HmgD, High mobility group protein D in Drosophila melanogaster [Q05783]

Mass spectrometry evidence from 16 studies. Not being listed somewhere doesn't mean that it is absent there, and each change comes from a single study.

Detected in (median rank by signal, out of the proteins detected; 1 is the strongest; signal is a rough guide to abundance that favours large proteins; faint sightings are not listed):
* S2R+ cells	no. 420 of 4200 (1 study)
* embryo	no. 530 of 1600 (1 study)
* larva	no. 1100 of 5000 (1 study)
* S2 cells	no. 660 of 1400 (1 study)
* S2 cells (Drosophila melanogaster with Cricket paralysis virus)	no. 660 of 1400 (1 study)
* prepupa	no. 1600 of 6900 (1 study)
* head	no. 1300 of 4600 (4 studies, 220 to 2900)
* preblastoderm embryo extract	no. 1300 of 2500 (1 study)
* testis	no. 2200 of 5700 (1 study)

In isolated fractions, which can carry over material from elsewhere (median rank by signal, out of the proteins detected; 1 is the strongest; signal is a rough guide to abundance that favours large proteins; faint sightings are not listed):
* L2-4 cells, final pellet	no. 52 of 3300 (1 study)
* L2-4 cells, chromatin	no. 95 of 3400 (1 study)
* L2-4 cells, soluble nuclear extract	no. 140 of 3800 (1 study)
* L2-4 cells, cytoplasm	no. 180 of 3300 (1 study)
* L2-4 cells, membranes	no. 220 of 3900 (1 study)
* embryo, nucleus	no. 270 of 3600 (1 study)
* brain, mitochondria	no. 540 of 2000 (1 study)
* Kc167 cells, nucleus	no. 980 of 3600 (1 study)

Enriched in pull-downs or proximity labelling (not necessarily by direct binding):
* DNA pull-downs of in vitro assembled chromatin from Drosophila melanogaster embryo extract incubated with adult head nuclear extract | meta-loop anchor L34_A39 DNA vs control DNA pull-down | 2.2× (n=3)

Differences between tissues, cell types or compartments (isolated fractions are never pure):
* Drosophila melanogaster | jump muscle vs flight muscle | 1.6× higher (n=2)